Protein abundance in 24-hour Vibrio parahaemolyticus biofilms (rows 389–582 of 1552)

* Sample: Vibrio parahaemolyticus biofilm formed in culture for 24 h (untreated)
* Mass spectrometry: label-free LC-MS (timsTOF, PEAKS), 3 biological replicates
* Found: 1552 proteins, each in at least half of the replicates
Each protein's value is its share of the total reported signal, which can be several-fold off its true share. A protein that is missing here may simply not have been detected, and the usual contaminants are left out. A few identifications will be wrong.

phosphoribosylaminoimidazolesuccinocarboxamide synthase (NZ_MQUE01000003.1_prot_WP_025506004.1_33): 0.022%; bifunctional 23S rRNA (guanine(2069)-N(7))-methyltransferase RlmK/23S rRNA (guanine(2445)-N(2))-methyltransferase RlmL (rlmKL): 0.022%; recombination-associated protein RdgC (rdgC): 0.022%; fused PTS fructose transporter subunit IIA/HPr protein (fruB): 0.022%; GGDEF domain-containing protein (NZ_MQUE01000020.1_prot_WP_005479978.1_21): 0.022%; class II fructose-bisphosphatase (glpX): 0.022%; glycine cleavage system protein GcvH (gcvH): 0.021%; AAA family ATPase (NZ_MQUE01000016.1_prot_WP_005500197.1_11): 0.021%; UvrY/SirA/GacA family response regulator transcription factor (uvrY): 0.021%; carboxynorspermidine decarboxylase (nspC): 0.021%; LysR family transcriptional regulator (NZ_MQUE01000017.1_prot_WP_005460107.1_14): 0.021%; N-acetylglucosamine-6-phosphate deacetylase (nagA): 0.021%; chemotaxis response regulator CheY (cheY): 0.021%; pyridoxine 5'-phosphate synthase (pdxJ): 0.021%; 1-acyl-sn-glycerol-3-phosphate acyltransferase (NZ_MQUE01000020.1_prot_WP_005498187.1_23): 0.02%; small-conductance mechanosensitive channel MscS (mscS): 0.02%; aspartate-semialdehyde dehydrogenase (NZ_MQUE01000008.1_prot_WP_021453374.1_45): 0.02%; protease SohB (sohB): 0.02%; alkene reductase (NZ_MQUE01000020.1_prot_WP_029804745.1_26): 0.02%; amino acid ABC transporter ATP-binding protein (NZ_MQUE01000032.1_prot_WP_005481188.1_38): 0.02%; S1-like domain-containing RNA-binding protein (NZ_MQUE01000001.1_prot_WP_005457108.1_17): 0.02%.
peptidase T (pepT): 0.02%; phage shock protein PspA (pspA): 0.02%; 2-oxoglutarate dehydrogenase E1 component (sucA): 0.02%; 23S rRNA pseudouridine(2605) synthase RluB (rluB): 0.02%; methionine ABC transporter ATP-binding protein MetN (metN): 0.019%; 3-phosphoserine/phosphohydroxythreonine transaminase (serC): 0.019%; bifunctional 3 4-dihydroxy-2-butanone-4-phosphate synthase/GTP cyclohydrolase II (NZ_MQUE01000023.1_prot_WP_020840184.1_29): 0.019%; xanthosine phosphorylase (xapA): 0.019%; TonB-dependent receptor (NZ_MQUE01000035.1_prot_WP_021822871.1_39): 0.019%; Obg family GTPase CgtA (cgtA): 0.019%; YajG family lipoprotein (NZ_MQUE01000002.1_prot_WP_020841186.1_19): 0.019%; arginine decarboxylase (speA): 0.019%; TIGR00153 family protein (NZ_MQUE01000014.1_prot_WP_005479163.1_56): 0.019%; ATP-dependent protease subunit HslV (hslV): 0.019%; DUF2058 domain-containing protein (NZ_MQUE01000020.1_prot_WP_021449383.1_23): 0.019%; M14-type cytosolic carboxypeptidase (NZ_MQUE01000020.1_prot_WP_005481455.1_21): 0.019%; aspartate-semialdehyde dehydrogenase (asd): 0.019%; N-acetyltransferase (NZ_MQUE01000007.1_prot_WP_020904340.1_44): 0.019%; DNA-binding transcriptional regulator KdgR (kdgR): 0.019%; L-aspartate oxidase (nadB): 0.019%; iron-sulfur cluster insertion protein ErpA (erpA): 0.019%.
septum site-determining protein MinD (minD): 0.018%; ribonuclease PH (rph): 0.018%; protein translocase subunit SecD (secD): 0.018%; tRNA 4-thiouridine(8) synthase ThiI (thiI): 0.018%; 50S ribosomal protein L30 (rpmD): 0.018%; DNA topoisomerase IV subunit B (parE): 0.018%; ferric iron uptake transcriptional regulator FcrX (fcrX): 0.018%; DNA mismatch repair protein MutS (mutS): 0.018%; 50S ribosomal protein L33 (rpmG): 0.018%; HlyD family secretion protein (NZ_MQUE01000042.1_prot_WP_193432436.1_41): 0.018%; bifunctional indole-3-glycerol-phosphate synthase TrpC/phosphoribosylanthranilate isomerase TrpF (trpCF): 0.017%; rhodanese-like domain-containing protein (NZ_MQUE01000018.1_prot_WP_005381472.1_15): 0.017%; bifunctional 3-hydroxydecanoyl-ACP dehydratase/trans-2-decenoyl-ACP isomerase (fabA): 0.017%; pyruvate formate lyase 1-activating protein (pflA): 0.017%; flagellar motor switch protein FliN (fliN): 0.017%; two-component system response regulator TorR (torR): 0.017%; fumarate hydratase (NZ_MQUE01000024.1_prot_WP_005376905.1_31): 0.017%; 23S rRNA pseudouridine(1911/1915/1917) synthase RluD (rluD): 0.017%; YfbU family protein (NZ_MQUE01000003.1_prot_WP_005456271.1_35): 0.017%; inorganic triphosphatase (NZ_MQUE01000014.1_prot_WP_020840070.1_56): 0.017%; bifunctional phosphoribosylaminoimidazolecarboxamide formyltransferase/IMP cyclohydrolase (purH): 0.017%.
NapC/NirT family cytochrome c (NZ_MQUE01000042.1_prot_WP_029804387.1_40): 0.017%; ParB/RepB/Spo0J family partition protein (NZ_MQUE01000016.1_prot_WP_015313732.1_11): 0.017%; DUF493 family protein YbeD (ybeD): 0.017%; methyl-accepting chemotaxis protein (NZ_MQUE01000003.1_prot_WP_021453313.1_34): 0.017%; inosine/guanosine kinase (NZ_MQUE01000003.1_prot_WP_005459989.1_34): 0.017%; iron-sulfur cluster assembly protein IscA (iscA): 0.017%; tRNA (adenosine(37)-N6)-threonylcarbamoyltransferase complex transferase subunit TsaD (tsaD): 0.017%; class I SAM-dependent methyltransferase (NZ_MQUE01000020.1_prot_WP_029806261.1_24): 0.016%; patatin family protein (NZ_MQUE01000016.1_prot_WP_029805755.1_99): 0.016%; bifunctional aconitate hydratase 2/2-methylisocitrate dehydratase (acnB): 0.016%; ribosome-associated protein (NZ_MQUE01000006.1_prot_WP_005457057.1_42): 0.016%; tRNA guanosine(34) transglycosylase Tgt (tgt): 0.016%; methionyl-tRNA formyltransferase (fmt): 0.016%; diaminopimelate decarboxylase (lysA): 0.016%; preprotein translocase subunit SecG (secG): 0.016%; methyl-accepting chemotaxis protein (NZ_MQUE01000016.1_prot_WP_015312741.1_11): 0.016%, seen in 2 of 3; 3-methyl-2-oxobutanoate hydroxymethyltransferase (panB): 0.016%; 3-deoxy-7-phosphoheptulonate synthase (NZ_MQUE01000001.1_prot_WP_005457114.1_18): 0.016%; glycerol-3-phosphate 1-O-acyltransferase PlsB (plsB): 0.016%; aspartate/tyrosine/aromatic aminotransferase (NZ_MQUE01000015.1_prot_WP_029804787.1_82): 0.016%; bifunctional methylenetetrahydrofolate dehydrogenase/methenyltetrahydrofolate cyclohydrolase FolD (folD): 0.015%.
Tol-Pal system beta propeller repeat protein TolB (tolB): 0.015%; Cys-tRNA(Pro) deacylase (ybaK): 0.015%; putative pyridoxal-dependent aspartate 1-decarboxylase (panP): 0.015%; TonB-dependent siderophore receptor (NZ_MQUE01000034.1_prot_WP_029805513.1_39): 0.015%; carboxylating nicotinate-nucleotide diphosphorylase (nadC): 0.015%; thioredoxin TrxA (trxA): 0.015%; YicC family protein (NZ_MQUE01000007.1_prot_4457): 0.015%; nucleoid-associated protein YejK (yejK): 0.015%; chromosomal replication initiator protein DnaA (dnaA): 0.015%; ABC transporter ATP-binding protein (NZ_MQUE01000001.1_prot_WP_005488209.1_16): 0.015%; OmpH family outer membrane protein (NZ_MQUE01000002.1_prot_WP_005456715.1_20): 0.015%; YajQ family cyclic di-GMP-binding protein (NZ_MQUE01000001.1_prot_WP_005457116.1_18): 0.014%; M14 family metallopeptidase (NZ_MQUE01000023.1_prot_WP_005455969.1_29): 0.014%; 3-isopropylmalate dehydratase large subunit (leuC): 0.014%; valine--pyruvate transaminase (NZ_MQUE01000032.1_prot_WP_029804514.1_38): 0.014%; ribosome biogenesis GTPase YlqF (ylqF): 0.014%; 4-phosphoerythronate dehydrogenase (NZ_MQUE01000008.1_prot_WP_021453433.1_45): 0.014%; agmatinase (speB): 0.014%; hypothetical protein (NZ_MQUE01000016.1_prot_WP_025793590.1_10): 0.014%; LysR substrate-binding domain-containing protein (NZ_MQUE01000015.1_prot_WP_005498809.1_75): 0.014%; periplasmic nitrate reductase subunit alpha (napA): 0.014%.
MoxR family ATPase (NZ_MQUE01000034.1_prot_WP_005499739.1_39): 0.014%; cell division protein ZapA (NZ_MQUE01000002.1_prot_WP_005484120.1_17): 0.014%; 30S ribosomal protein S14 (rpsN): 0.014%; malate dehydrogenase (mdh): 0.014%; NAD(P)/FAD-dependent oxidoreductase (NZ_MQUE01000003.1_prot_WP_005461132.1_35): 0.014%; 30S ribosomal protein S12 (rpsL): 0.014%; adenosine deaminase (NZ_MQUE01000019.1_prot_WP_029798294.1_16): 0.014%; tRNA dihydrouridine(20/20a) synthase DusA (dusA): 0.014%; Holliday junction resolvase RuvX (ruvX): 0.014%; peroxiredoxin (NZ_MQUE01000019.1_prot_WP_015313462.1_16): 0.014%; glutamate--cysteine ligase (gshA): 0.014%; porin (NZ_MQUE01000020.1_prot_WP_029804671.1_24): 0.014%; GatB/YqeY domain-containing protein (NZ_MQUE01000014.1_prot_WP_005453780.1_54): 0.014%; molybdopterin molybdotransferase MoeA (moeA): 0.014%; Grx4 family monothiol glutaredoxin (NZ_MQUE01000017.1_prot_WP_005494473.1_13): 0.014%; D-alanine--D-alanine ligase (NZ_MQUE01000015.1_prot_WP_005455294.1_79): 0.013%; 30S ribosome-binding factor RbfA (rbfA): 0.013%; L-threonine dehydrogenase (yiaY): 0.013%; methyl-accepting chemotaxis protein (NZ_MQUE01000022.1_prot_WP_020837920.1_26): 0.013%; efflux RND transporter periplasmic adaptor subunit (NZ_MQUE01000017.1_prot_WP_005457947.1_12): 0.013%; peptide-methionine (S)-S-oxide reductase MsrA (msrA): 0.013%.
50S ribosomal protein L11 methyltransferase (prmA): 0.013%; tRNA (adenosine(37)-N6)-threonylcarbamoyltransferase complex ATPase subunit type 1 TsaE (tsaE): 0.013%; tandem-95 repeat protein (NZ_MQUE01000001.1_prot_WP_041955118.1_19): 0.013%; DUF3549 family protein (NZ_MQUE01000002.1_prot_WP_005479038.1_20): 0.013%; 23S rRNA (guanosine(2251)-2'-O)-methyltransferase RlmB (rlmB): 0.013%; YbaY family lipoprotein (NZ_MQUE01000003.1_prot_WP_005461146.1_36): 0.013%; transcriptional regulator GcvA (NZ_MQUE01000023.1_prot_WP_011105705.1_29): 0.013%; 16S rRNA (guanine(527)-N(7))-methyltransferase RsmG (rsmG): 0.013%; flagellin (NZ_MQUE01000023.1_prot_WP_005462278.1_28): 0.013%; penicillin-binding protein activator (NZ_MQUE01000014.1_prot_WP_029803921.1_58): 0.013%; bifunctional aspartate kinase/homoserine dehydrogenase I (thrA): 0.012%; GTP cyclohydrolase II (ribA): 0.012%; MurR/RpiR family transcriptional regulator (NZ_MQUE01000003.1_prot_WP_005483567.1_33): 0.012%; BolA family iron metabolism protein IbaG (ibaG): 0.012%; flagellar hook protein FlgE (flgE): 0.012%; hypothetical protein (NZ_MQUE01000018.1_prot_WP_005457036.1_14): 0.012%; two-component system response regulator OmpR (ompR): 0.012%; peptide deformylase (def): 0.012%; uridine kinase (udk): 0.012%; dihydroxy-acid dehydratase (ilvD): 0.012%; integration host factor subunit alpha (ihfA): 0.012%.
spermidine/putrescine ABC transporter ATP-binding protein PotA (potA): 0.012%; Re/Si-specific NAD(P)(+) transhydrogenase subunit beta (pntB): 0.012%; glutamine-hydrolyzing carbamoyl-phosphate synthase small subunit (carA): 0.012%; DNA methylase (NZ_MQUE01000044.1_prot_WP_005482466.1_41): 0.012%; iron donor protein CyaY (cyaY): 0.012%; excinuclease ABC subunit UvrB (uvrB): 0.012%; penicillin-binding protein activator LpoB (lpoB): 0.012%; ParB/RepB/Spo0J family partition protein (NZ_MQUE01000032.1_prot_WP_005458443.1_38): 0.012%; cell division protein ZipA (zipA): 0.012%; prephenate dehydratase (pheA): 0.012%; dihydroorotase (pyrC): 0.012%; SPFH/Band 7/PHB domain protein (NZ_MQUE01000003.1_prot_WP_005454552.1_37): 0.011%; bifunctional tRNA (adenosine(37)-C2)-methyltransferase TrmG/ribosomal RNA large subunit methyltransferase RlmN (NZ_MQUE01000023.1_prot_WP_015296287.1_30): 0.011%; phosphoribosylformylglycinamidine cyclo-ligase (purM): 0.011%; ABC transporter ATP-binding protein (NZ_MQUE01000018.1_prot_WP_021449774.1_15): 0.011%; chromosome partition protein MukE (mukE): 0.011%; alpha-L-glutamate ligase-like protein (NZ_MQUE01000003.1_prot_WP_005457241.1_35): 0.011%; 50S ribosomal protein L31 (rpmE): 0.011%; 50S ribosomal protein L23 (rplW): 0.011%; RNA polymerase-associated protein RapA (rapA): 0.011%; chemotaxis protein CheV (NZ_MQUE01000017.1_prot_WP_005494587.1_13): 0.011%.
3-isopropylmalate dehydrogenase (leuB): 0.011%; tRNA (adenosine(37)-N6)-threonylcarbamoyltransferase complex dimerization subunit type 1 TsaB (tsaB): 0.011%; co-chaperone YbbN (NZ_MQUE01000003.1_prot_WP_005454528.1_37): 0.011%; long-chain fatty acid--CoA ligase (NZ_MQUE01000014.1_prot_WP_005480577.1_52): 0.011%; molybdopterin synthase sulfur carrier subunit (moaD): 0.011%; multidrug efflux RND transporter permease subunit VmeD (vmeD): 0.011%; ATP-dependent RNA helicase HrpA (hrpA): 0.011%; octaprenyl diphosphate synthase (ispB): 0.011%; bifunctional proline dehydrogenase/L-glutamate gamma-semialdehyde dehydrogenase PutA (putA): 0.011%; DNA gyrase subunit A (NZ_MQUE01000024.1_prot_3068): 0.011%; TetR/AcrR family transcriptional regulator (NZ_MQUE01000020.1_prot_WP_005481342.1_23): 0.01%; aspartate carbamoyltransferase (pyrB): 0.01%; formate-dependent phosphoribosylglycinamide formyltransferase (purT): 0.01%; YihD family protein (NZ_MQUE01000032.1_prot_WP_005461387.1_37): 0.01%; S-ribosylhomocysteine lyase (luxS): 0.01%; universal stress protein UspE (uspE): 0.01%; protease HtpX (htpX): 0.01%; RimK/LysX family protein (NZ_MQUE01000020.1_prot_WP_005459284.1_21): 0.01%; DegT/DnrJ/EryC1/StrS family aminotransferase (NZ_MQUE01000007.1_prot_WP_029804594.1_44): 0.01%; LPS assembly lipoprotein LptE (lptE): 0.01%; DEAD/DEAH box helicase (NZ_MQUE01000020.1_prot_WP_005482719.1_24): 0.01%.
oxygen-independent coproporphyrinogen III oxidase (hemN): 0.0098%; NAD-dependent DNA ligase LigA (ligA): 0.0098%; ACP S-malonyltransferase (fabD): 0.0098%; DNA-directed RNA polymerase subunit omega (rpoZ): 0.0098%; DNA polymerase III subunit beta (dnaN): 0.0097%.